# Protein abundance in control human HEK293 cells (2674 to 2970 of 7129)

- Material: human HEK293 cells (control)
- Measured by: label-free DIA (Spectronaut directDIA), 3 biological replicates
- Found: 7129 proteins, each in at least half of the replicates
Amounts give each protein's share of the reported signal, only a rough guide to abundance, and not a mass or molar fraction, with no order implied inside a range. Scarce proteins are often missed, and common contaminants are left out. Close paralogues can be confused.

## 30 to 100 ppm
gene	accession	protein
AAMDC	Q9H7C9	Mth938 domain-containing protein
ABCC1	P33527	Multidrug resistance-associated protein 1
ABCC4	O15439	ATP-binding cassette sub-family C member 4
ABI1	Q8IZP0	Abl interactor 1
ADAM17	P78536	Disintegrin and metalloproteinase domain-containing protein 17
ADGRL2	O95490	Adhesion G protein-coupled receptor L2
ADH5	P11766	Alcohol dehydrogenase class-3
ADPRS	Q9NX46	ADP-ribosylhydrolase ARH3
AGL	P35573	Glycogen debranching enzyme
AKAP17A	Q02040	A-kinase anchor protein 17A
ALDH1A3	P47895	Retinaldehyde dehydrogenase 3
ALKBH5	Q6P6C2	RNA demethylase ALKBH5
AMOT	Q4VCS5	Angiomotin
ANKRD11	Q6UB99	Ankyrin repeat domain-containing protein 11
AP3D1	O14617	AP-3 complex subunit delta-1
ARHGAP35	Q9NRY4	Rho GTPase-activating protein 35
ARL2	P36404	ADP-ribosylation factor-like protein 2
ARL6IP4	Q66PJ3	ADP-ribosylation factor-like protein 6-interacting protein 4
ASPSCR1	Q9BZE9	Tether containing UBX domain for GLUT4
ATP2B4	P23634	Plasma membrane calcium-transporting ATPase 4
ATP6V1H	Q9UI12	V-type proton ATPase subunit H
AURKB	Q96GD4	Aurora kinase B
BCL7B	Q9BQE9	B-cell CLL/lymphoma 7 protein family member B
BCORL1	Q5H9F3	BCL-6 corepressor-like protein 1
BICD2	Q8TD16	Protein bicaudal D homolog 2
BMI1	P35226	Polycomb complex protein BMI-1
BUD13	Q9BRD0	BUD13 homolog
C12orf57	Q99622	Protein C10
C1orf122	Q6ZSJ8	Uncharacterized protein C1orf122
CAAP1	Q9H8G2	Caspase activity and apoptosis inhibitor 1
CAMK2B	Q13554	Calcium/calmodulin-dependent protein kinase type II subunit beta
CARM1	Q86X55	Histone-arginine methyltransferase CARM1
CASP3	P42574	Caspase-3
CAST	P20810	Calpastatin
CCS	O14618	Copper chaperone for superoxide dismutase
CD9	P21926	CD9 antigen
CD99	P14209	CD99 antigen
CDC123	O75794	Translation initiation factor eIF2 assembly protein
CDCA5	Q96FF9	Sororin
CENPX	A8MT69	Centromere protein X
CFDP1	Q9UEE9	Craniofacial development protein 1
CHD1	O14646	Chromodomain-helicase-DNA-binding protein 1
CHID1	Q9BWS9	Chitinase domain-containing protein 1
CHMP1B	Q7LBR1	Charged multivesicular body protein 1b
CHMP2B	Q9UQN3	Charged multivesicular body protein 2b
COASY	Q13057	Bifunctional coenzyme A synthase
COPS6	Q7L5N1	COP9 signalosome complex subunit 6
COQ8B	Q96D53	Atypical kinase COQ8B, mitochondrial
COQ9	O75208	Ubiquinone biosynthesis protein COQ9, mitochondrial
CSNK1A1	P48729	Casein kinase I isoform alpha
CSNK1E	P49674	Casein kinase I isoform epsilon
CTSZ	Q9UBR2	Cathepsin Z
CWC22	Q9HCG8	Pre-mRNA-splicing factor CWC22 homolog
CYBA	P13498	Cytochrome b-245 light chain
CYP4X1	Q8N118	Cytochrome P450 4X1
CZIB	Q9NWV4	CXXC motif containing zinc binding protein
DDX24	Q9GZR7	ATP-dependent RNA helicase DDX24
DHX8	Q14562	ATP-dependent RNA helicase DHX8
DIS3	Q9Y2L1	Exosome complex exonuclease RRP44
DSC2	Q02487	Desmocollin-2
EARS2	Q5JPH6	Nondiscriminating glutamyl-tRNA synthetase EARS2, mitochondrial
ECE1	P42892	Endothelin-converting enzyme 1
EHD3	Q9NZN3	EH domain-containing protein 3
EHD4	Q9H223	EH domain-containing protein 4
EI24	O14681	Etoposide-induced protein 2.4 homolog
EIF2AK2	P19525	Interferon-induced, double-stranded RNA-activated protein kinase
EIF2B1	Q14232	Translation initiation factor eIF2B subunit alpha
EIF2B2	P49770	Translation initiation factor eIF2B subunit beta
EIF4A2	Q14240	Eukaryotic initiation factor 4A-II
EPHA2	P29317	Ephrin type-A receptor 2
EPN1	Q9Y6I3	Epsin-1
ERI3	O43414	ERI1 exoribonuclease 3
ESPL1	Q14674	Separin
EXOC7	Q9UPT5	Exocyst complex component 7
FAM3C	Q92520	Protein FAM3C
FANCD2	Q9BXW9	Fanconi anemia group D2 protein
FANCI	Q9NVI1	Fanconi anemia group I protein
FSAF1	Q8NDD1	40S small subunit processome assembly factor 1
FTO	Q9C0B1	Alpha-ketoglutarate-dependent dioxygenase FTO
FUCA1	P04066	Tissue alpha-L-fucosidase
GATB	O75879	Glutamyl-tRNA(Gln) amidotransferase subunit B, mitochondrial
GCA	P28676	Grancalcin
GEMIN2	O14893	Gem-associated protein 2
GET4	Q7L5D6	Golgi to ER traffic protein 4 homolog
GIT1	Q9Y2X7	ARF GTPase-activating protein GIT1
GMFB	P60983	Glia maturation factor beta
GMPR2	Q9P2T1	GMP reductase 2
GNB4	Q9HAV0	Guanine nucleotide-binding protein subunit beta-4
GOLGA7	Q7Z5G4	Golgin subfamily A member 7
GOLIM4	O00461	Golgi integral membrane protein 4
GPC3	P51654	Glypican-3
GSS	P48637	Glutathione synthetase
GTF2A1	P52655	Transcription initiation factor IIA subunit 1
GTF3C2	Q8WUA4	General transcription factor 3C polypeptide 2
GTPBP10	A4D1E9	GTP-binding protein 10
HCFC2	Q9Y5Z7	Host cell factor 2
HDHD3	Q9BSH5	Haloacid dehalogenase-like hydrolase domain-containing protein 3
HGS	O14964	Hepatocyte growth factor-regulated tyrosine kinase substrate
HMBS	P08397	Porphobilinogen deaminase
HS1BP3	Q53T59	HCLS1-binding protein 3
IMPDH1	P20839	Inosine-5'-monophosphate dehydrogenase 1
IQGAP2	Q13576	Ras GTPase-activating-like protein IQGAP2
IRF2BP1	Q8IU81	Interferon regulatory factor 2-binding protein 1
ISCA2	Q86U28	Iron-sulfur cluster assembly 2 homolog, mitochondrial
IST1	P53990	IST1 homolog
ITGA2	P17301	Integrin alpha-2
JAM3	Q9BX67	Junctional adhesion molecule C
JUN	P05412	Transcription factor Jun
KCT2	Q8NC54	Keratinocyte-associated transmembrane protein 2
KDM1A	O60341	Lysine-specific histone demethylase 1A
KDM3A	Q9Y4C1	Lysine-specific demethylase 3A
KIAA2013	Q8IYS2	Uncharacterized protein KIAA2013
KIF4A	O95239	Chromosome-associated kinesin KIF4A
KLC1	Q07866	Kinesin light chain 1
KLC4	Q9NSK0	Kinesin light chain 4
KPNA1	P52294	Importin subunit alpha-5
KPNA4	O00629	Importin subunit alpha-3
KRAS	P01116	GTPase KRas
LAMP2	P13473	Lysosome-associated membrane glycoprotein 2
LIN28B	Q6ZN17	Protein lin-28 homolog B
LRBA	P50851	Lipopolysaccharide-responsive and beige-like anchor protein
LRRC1	Q9BTT6	Leucine-rich repeat-containing protein 1
LYN	P07948	Tyrosine-protein kinase Lyn
M6PR	P20645	Cation-dependent mannose-6-phosphate receptor
MAN1A1	P33908	Mannosyl-oligosaccharide 1,2-alpha-mannosidase IA
MAP3K5	Q99683	Mitogen-activated protein kinase kinase kinase 5
MAP7	Q14244	Ensconsin
MAPRE3	Q9UPY8	Microtubule-associated protein RP/EB family member 3
MAX	P61244	Protein max
MEN1	O00255	Menin
METAP1	P53582	Methionine aminopeptidase 1
MGST3	O14880	Glutathione S-transferase 3, mitochondrial
MKRN2	Q9H000	E3 ubiquitin-protein ligase makorin-2
MMS19	Q96T76	MMS19 nucleotide excision repair protein homolog
MOXD1	Q6UVY6	DBH-like monooxygenase protein 1
MRGBP	Q9NV56	MRG/MORF4L-binding protein
MRPL10	Q7Z7H8	Large ribosomal subunit protein uL10m
MRPL18	Q9H0U6	Large ribosomal subunit protein uL18m
MRPL2	Q5T653	Large ribosomal subunit protein uL2m
MRPL21	Q7Z2W9	Large ribosomal subunit protein bL21m
MRPL4	Q9BYD3	Large ribosomal subunit protein uL4m
MRPS14	O60783	Small ribosomal subunit protein uS14m
MSMO1	Q15800	Methylsterol monooxygenase 1
MT-ATP8	P03928	ATP synthase F(0) complex subunit 8
MT-CYB	P00156	Cytochrome b
NCAPG	Q9BPX3	Condensin complex subunit 3
NCR3LG1	Q68D85	Natural cytotoxicity triggering receptor 3 ligand 1
NDC80	O14777	Kinetochore protein NDC80 homolog
NDUFA3	O95167	NADH dehydrogenase [ubiquinone] 1 alpha subcomplex subunit 3
NDUFB5	O43674	NADH dehydrogenase [ubiquinone] 1 beta subcomplex subunit 5, mitochondrial
NDUFB6	O95139	NADH dehydrogenase [ubiquinone] 1 beta subcomplex subunit 6
NECAP2	Q9NVZ3	Adaptin ear-binding coat-associated protein 2
NEDD4L	Q96PU5	E3 ubiquitin-protein ligase NEDD4-like
NFYB	P25208	Nuclear transcription factor Y subunit beta
NOB1	Q9ULX3	RNA-binding protein NOB1
NOTCH2	Q04721	Neurogenic locus notch homolog protein 2
NRDC	O43847	Nardilysin
NT5C3A	Q9H0P0	Cytosolic 5'-nucleotidase 3A
NT5DC2	Q9H857	5'-nucleotidase domain-containing protein 2
NUDCD2	Q8WVJ2	NudC domain-containing protein 2
NUMB	P49757	Protein numb homolog
NUP42	O15504	Nucleoporin NUP42
NXN	Q6DKJ4	Nucleoredoxin
P3H3	Q8IVL6	Prolyl 3-hydroxylase 3
PALM	O75781	Paralemmin-1
PAPSS2	O95340	Bifunctional 3'-phosphoadenosine 5'-phosphosulfate synthase 2
PARD6G	Q9BYG4	Partitioning defective 6 homolog gamma
PAXBP1	Q9Y5B6	PAX3- and PAX7-binding protein 1
PCID2	Q5JVF3	PCI domain-containing protein 2
PDCD2	Q16342	Programmed cell death protein 2
PDCL3	Q9H2J4	Phosducin-like protein 3
PDLIM7	Q9NR12	PDZ and LIM domain protein 7
PDXDC1	Q6P996	Pyridoxal-dependent decarboxylase domain-containing protein 1
PDXP	Q96GD0	Chronophin
PEA15	Q15121	Astrocytic phosphoprotein PEA-15
PEF1	Q9UBV8	Peflin
PFKM	P08237	ATP-dependent 6-phosphofructokinase, muscle type
PGM3	O95394	Phosphoacetylglucosamine mutase
PHF10	Q8WUB8	PHD finger protein 10
PI4K2A	Q9BTU6	Phosphatidylinositol 4-kinase type 2-alpha
PICALM	Q13492	Phosphatidylinositol-binding clathrin assembly protein
PIGK	Q92643	GPI-anchor transamidase
PIGW	Q7Z7B1	Glucosaminyl-phosphatidylinositol-acyltransferase PIGW
PIH1D1	Q9NWS0	PIH1 domain-containing protein 1
PLCB1	Q9NQ66	1-phosphatidylinositol 4,5-bisphosphate phosphodiesterase beta-1
PLK1	P53350	Serine/threonine-protein kinase PLK1
PLPBP	O94903	Pyridoxal phosphate homeostasis protein
PML	P29590	Protein PML
POGLUT3	Q7Z4H8	Protein O-glucosyltransferase 3
POLR2K	P53803	DNA-directed RNA polymerases I, II, and III subunit RPABC4
POLR2L	P62875	DNA-directed RNA polymerases I, II, and III subunit RPABC5
PPOX	P50336	Protoporphyrinogen oxidase
PPP1R14B	Q96C90	Protein phosphatase 1 regulatory subunit 14B
PPP1R9A	Q9ULJ8	Neurabin-1
PPP2R5C	Q13362	Serine/threonine-protein phosphatase 2A 56 kDa regulatory subunit gamma isoform
PPT2	Q9UMR5	Lysosomal thioesterase PPT2
PRIM2	P49643	DNA primase large subunit
PRTFDC1	Q9NRG1	Phosphoribosyltransferase domain-containing protein 1
PSMB3	P49720	Proteasome subunit beta type-3
PSMD10	O75832	26S proteasome non-ATPase regulatory subunit 10
PTDSS2	Q9BVG9	Phosphatidylserine synthase 2
PTGES2	Q9H7Z7	Prostaglandin E synthase 2
PTPRA	P18433	Receptor-type tyrosine-protein phosphatase alpha
PURB	Q96QR8	Transcriptional regulator protein Pur-beta
PYGB	P11216	Glycogen phosphorylase, brain form
QSOX2	Q6ZRP7	Sulfhydryl oxidase 2
RAB3GAP1	Q15042	Rab3 GTPase-activating protein catalytic subunit
RAB3GAP2	Q9H2M9	Rab3 GTPase-activating protein non-catalytic subunit
RAB4A	P20338	Ras-related protein Rab-4A
RABGGTA	Q92696	Geranylgeranyl transferase type-2 subunit alpha
RAVER1	Q8IY67	Ribonucleoprotein PTB-binding 1
RBM15B	Q8NDT2	Putative RNA-binding protein 15B
RBM27	Q9P2N5	RNA-binding protein 27
RIDA	P52758	2-iminobutanoate/2-iminopropanoate deaminase
RING1	Q06587	E3 ubiquitin-protein ligase RING1
RMDN1	Q96DB5	Regulator of microtubule dynamics protein 1
RNASEH2C	Q8TDP1	Ribonuclease H2 subunit C
RNF40	O75150	E3 ubiquitin-protein ligase BRE1B
RPF2	Q9H7B2	Ribosome production factor 2 homolog
RPS6KA3	P51812	Ribosomal protein S6 kinase alpha-3
RSF1	Q96T23	Remodeling and spacing factor 1
RTL8A	Q9BWD3	Retrotransposon Gag-like protein 8A
RWDD1	Q9H446	RWD domain-containing protein 1
SCAF8	Q9UPN6	SR-related and CTD-associated factor 8
SCAMP4	Q969E2	Secretory carrier-associated membrane protein 4
SCPEP1	Q9HB40	Retinoid-inducible serine carboxypeptidase
SCRN2	Q96FV2	Secernin-2
SDAD1	Q9NVU7	Protein SDA1 homolog
SDC1	P18827	Syndecan-1
SEC23IP	Q9Y6Y8	SEC23-interacting protein
SEL1L	Q9UBV2	Protein sel-1 homolog 1
SGPP1	Q9BX95	Sphingosine-1-phosphate phosphatase 1
SGSH	P51688	N-sulphoglucosamine sulphohydrolase
SGTB	Q96EQ0	Small glutamine-rich tetratricopeptide repeat-containing protein beta
SHKBP1	Q8TBC3	SH3KBP1-binding protein 1
SIRT2	Q8IXJ6	NAD-dependent protein deacetylase sirtuin-2
SKIC3	Q6PGP7	Superkiller complex protein 3
SLC25A22	Q9H936	Mitochondrial glutamate carrier 1
SLFN11	Q7Z7L1	Schlafen family member 11
SLU7	O95391	Pre-mRNA-splicing factor SLU7
SMARCD3	Q6STE5	SWI/SNF-related matrix-associated actin-dependent regulator of chromatin subfamily D member 3
SPR	P35270	Sepiapterin reductase
STAT1	P42224	Signal transducer and activator of transcription 1-alpha/beta
STX17	P56962	Syntaxin-17
STX4	Q12846	Syntaxin-4
SUN1	O94901	SUN domain-containing protein 1
SUZ12	Q15022	Polycomb protein SUZ12
SYF2	O95926	Pre-mRNA-splicing factor SYF2
TACO1	Q9BSH4	Translational activator of cytochrome c oxidase 1
TBCE	Q15813	Tubulin-specific chaperone E
TBL1XR1	Q9BZK7	F-box-like/WD repeat-containing protein TBL1XR1
TDRKH	Q9Y2W6	Tudor and KH domain-containing protein
TIGAR	Q9NQ88	Fructose-2,6-bisphosphatase TIGAR
TIMM23	O14925	Mitochondrial import inner membrane translocase subunit Tim23
TIMMDC1	Q9NPL8	Complex I assembly factor TIMMDC1, mitochondrial
TMED2	Q15363	Transmembrane emp24 domain-containing protein 2
TMEM115	Q12893	Transmembrane protein 115
TMEM41A	Q96HV5	Transmembrane protein 41A
TNPO2	O14787	Transportin-2
TOR1A	O14656	Torsin-1A
TPP1	O14773	Tripeptidyl-peptidase 1
TRMT1	Q9NXH9	tRNA (guanine(26)-N(2))-dimethyltransferase
TRRAP	Q9Y4A5	Transformation/transcription domain-associated protein
TSPO	P30536	Translocator protein
TTC4	O95801	Tetratricopeptide repeat protein 4
TVP23C/TVP23B	Q96ET8	Golgi apparatus membrane protein TVP23 homolog C
TWF1	Q12792	Twinfilin-1
TXNDC9	O14530	Thioredoxin domain-containing protein 9
UBE2E2	Q96LR5	Ubiquitin-conjugating enzyme E2 E2
UBE2O	Q9C0C9	(E3-independent) E2 ubiquitin-conjugating enzyme
UBFD1	O14562	Ubiquitin domain-containing protein UBFD1
UBQLN2	Q9UHD9	Ubiquilin-2
UCK2	Q9BZX2	Uridine-cytidine kinase 2
UGGT2	Q9NYU1	UDP-glucose:glycoprotein glucosyltransferase 2
USP36	Q9P275	Ubiquitin carboxyl-terminal hydrolase 36
UTP11	Q9Y3A2	Probable U3 small nucleolar RNA-associated protein 11
VAMP2	P63027	Vesicle-associated membrane protein 2
VBP1	P61758	Prefoldin subunit 3
VIRMA	Q69YN4	Protein virilizer homolog
VPS72	Q15906	Vacuolar protein sorting-associated protein 72 homolog
WDR11	Q9BZH6	WD repeat-containing protein 11
WDR5	P61964	WD repeat-containing protein 5
WIZ	O95785	Protein Wiz
XIAP	P98170	E3 ubiquitin-protein ligase XIAP
XPO7	Q9UIA9	Exportin-7
YIF1B	Q5BJH7	Protein YIF1B
YIPF4	Q9BSR8	Protein YIPF4
YTHDC1	Q96MU7	YTH domain-containing protein 1
YTHDF3	Q7Z739	YTH domain-containing family protein 3
YY1	P25490	Transcriptional repressor protein YY1
ZMYM4	Q5VZL5	Zinc finger MYM-type protein 4
ZMYND8	Q9ULU4	MYND-type zinc finger-containing chromatin reader ZMYND8
ZNF121	P58317	Zinc finger protein 121
ZNF280C	Q8ND82	Zinc finger protein 280C
ZNF687	Q8N1G0	Zinc finger protein 687
ZNF830	Q96NB3	Zinc finger protein 830
ZRANB2	O95218	Zinc finger Ran-binding domain-containing protein 2